## Chaetomium thermophilum CTHT_0055710, Alpha,alpha-trehalose phosphate synthase subunit-like protein

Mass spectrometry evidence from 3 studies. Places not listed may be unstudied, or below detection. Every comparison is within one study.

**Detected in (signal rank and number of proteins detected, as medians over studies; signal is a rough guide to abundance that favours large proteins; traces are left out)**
- mycelium — #420 of 3700 (1 study)
- cultured cells — #1600 of 5000 (1 study)

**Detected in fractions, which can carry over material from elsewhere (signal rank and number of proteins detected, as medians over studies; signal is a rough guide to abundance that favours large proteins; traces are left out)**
- cultured cells, high-molecular-weight SEC fractions — #400 of 3000 (1 study)